**Mus musculus Padi3 – Protein-arginine deiminase type-3**

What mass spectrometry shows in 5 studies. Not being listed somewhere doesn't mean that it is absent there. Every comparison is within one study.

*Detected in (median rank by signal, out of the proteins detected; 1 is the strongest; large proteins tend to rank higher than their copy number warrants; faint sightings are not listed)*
  MH22a cells: #910 of 6300 (1 study)
  round spermatids: #4800 of 7000 (1 study)
  Hepa 1-6 cells: #5100 of 7800 (1 study)

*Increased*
  4 weeks vs 1 week of age [spleen of C57BL/6J mice]: 1.7-fold (n=10)

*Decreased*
  6-AN/Cys@ZIF-8 (24 h) vs untreated [mouse Hepa1-6 hepatoma cells]: 3.1-fold (n=4)
  tirapazamine-resistant subline (kept in 5 µM tirapazamine) vs parental line [mouse MH22a hepatoma cells]: 3.2-fold (n=3)
  round spermatids vs late diplotene spermatocytes [sorted male germ cells from mouse testis]: 3.3-fold (n=3)
  imiquimod with vehicle gel vs vehicle gel only [back skin of adult mice]: 5.6-fold (n=6)
  anti-IL-17RA antibody vs vehicle gel, both with imiquimod [back skin of adult mice]: 4.4-fold (n=6)